# Hordeum vulgare M0Z1C9 Ribosomal protein

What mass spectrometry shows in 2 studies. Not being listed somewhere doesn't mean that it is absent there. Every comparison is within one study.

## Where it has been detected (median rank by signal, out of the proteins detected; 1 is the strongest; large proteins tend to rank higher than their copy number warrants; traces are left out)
• root tip | #160 of 3900 (1 study)
• root | #1000 of 1900 (1 study)
• shoot | #1100 of 1800 (1 study)

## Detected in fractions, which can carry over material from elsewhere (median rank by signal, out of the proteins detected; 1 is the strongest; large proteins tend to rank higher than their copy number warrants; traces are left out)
• root tip, chromosome-depleted fraction | #180 of 4200 (1 study)
• root tip, chromosomes | #330 of 3400 (1 study)